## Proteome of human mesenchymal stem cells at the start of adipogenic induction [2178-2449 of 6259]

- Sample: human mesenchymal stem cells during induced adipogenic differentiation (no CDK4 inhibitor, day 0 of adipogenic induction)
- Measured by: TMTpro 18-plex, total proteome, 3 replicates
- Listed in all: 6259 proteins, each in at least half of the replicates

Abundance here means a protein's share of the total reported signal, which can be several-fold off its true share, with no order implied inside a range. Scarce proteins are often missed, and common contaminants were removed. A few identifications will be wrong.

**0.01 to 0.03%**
- AACS
- ABCD1
- ADAMTS2
- AGO2
- AHCTF1
- AHCYL1
- AIFM2
- ALDH3A2
- ALG1
- ANAPC1
- ANKLE2
- APP
- ARAP1
- ARHGAP24
- ARHGAP31
- ARID1A
- ARL6IP5
- ASCC1
- ASMTL
- ATAD1
- ATAD3B
- ATOX1
- ATP2C1
- ATP5PF
- ATR
- AVL9
- BAG1
- BAG6
- BCR
- BICD1
- BLTP3B
- BRIX1
- BUD31
- C11orf68
- C1QBP
- C1S
- CARD6
- CASP4
- CBR3
- CBX1
- CCND1
- CCPG1
- CD248
- CD2BP2
- CDH13
- CDK5RAP2
- CELF1
- CEP350
- CHD8
- CHID1
- CHMP7
- CLCN3
- CMTM6
- CNOT2
- COG6
- COG8
- CPPED1
- CRELD2
- CROCC
- CTIF
- CTSK
- DAPK1
- DAZAP1
- DDX55
- DENND4A
- DES
- DFFA
- DHX37
- DIS3L2
- DNAJB14
- DNAJC11
- DPH5
- DUSP12
- EEF1A2
- EMC8
- EMD
- ENG
- EPN1
- EXOSC4
- FAM120B
- FAM50A
- FAM98B
- FBLIM1
- FKBP11
- FNBP1
- FUT8
- GALNT7
- GLE1
- GLS
- GNAI3
- GNG12
- GORASP2
- GPHN
- GPRIN1
- GPX7
- GSDMD
- GTF2F1
- GTF3C4
- GTPBP1
- GTPBP10
- GYG1
- H1-0
- HECTD4
- HIBADH
- HPCAL1
- HSPA4L
- IFI35
- IFI44
- IGBP1
- IMPDH1
- IPO8
- IQSEC2
- ISG15
- ITPA
- ITPR2
- KATNAL1
- KIDINS220
- KIF4A
- KIF7
- LARP4
- LARS2
- LIG1
- MAEA
- MAPK1
- MCCC2
- MCM6
- MDC1
- MIF
- MOB3A
- MOXD1
- MRI1
- MRPL37
- MRPS30
- MTCL2
- MYO9A
- NBN
- NCLN
- NDUFAF2
- NFIX
- NFXL1
- NOC4L
- NT5C2
- NUDCD3
- NUP188
- NUP62
- P3H3
- PBDC1
- PCYT1A
- PIGS
- PIK3R1
- PIP4K2C
- PITPNA
- PKN1
- PKN2
- PLCG1
- PLD2
- PNPO
- POLDIP2
- POLR2C
- PPP1R12C
- PPP1R21
- PPP2R5C
- PPP4R1
- PPP6C
- PPWD1
- PRDX2
- PRICKLE2
- PRPS1
- PRPSAP2
- PSMB3
- PTBP2
- PTCD3
- PTK2
- PTPN14
- PUM1
- PUS1
- RAB34
- RAB5B
- RABGEF1
- RANBP3
- RASA2
- RBM25
- RBM5
- RBPJ
- RCN3
- RELCH
- RIF1
- RIMOC1
- RIOK1
- RIPOR1
- RNASET2
- RPL19
- RPL32
- RPL7L1
- RRAGA
- RTN3
- RUFY3
- SAMD9L
- SARNP
- SCAF11
- SCPEP1
- SDCBP
- SDHB
- SEC24B
- SEC62
- SEH1L
- SEL1L
- SELENOH
- SETDB1
- SFXN3
- SH3BGRL
- SHOC2
- SLC25A13
- SMAP1
- SNED1
- SNRPA
- SNX8
- SPAG7
- SRRT
- SSBP1
- STAG2
- STAT6
- STK24
- STRIP1
- STX10
- SUGP1
- SUN2
- SYDE1
- SYNJ2
- TBX2
- TENT2
- TGFBR2
- TIAL1
- TIMP2
- TMEM109
- TMEM263
- TP53I3
- TRAPPC6B
- TRIP4
- TRMT13
- TSNAX
- TXN2
- UBXN6
- URGCP
- UTP15
- UTP6
- VAPB
- VEZT
- VPS13A
- VPS16
- VPS35L
- VPS8
- WASF2
- WASHC5
- WDR19
- XPO4
- YAP1
- ZC2HC1A
- ZFP36L2
- ZNF106
- ZNF292
- ZNF622

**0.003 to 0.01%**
- ARPC3
- COA7
- HNRNPH1
- LZTFL1
- MCMBP
- NUP35
- PFDN4
- PPP1R9B
- SYNE3
- USP36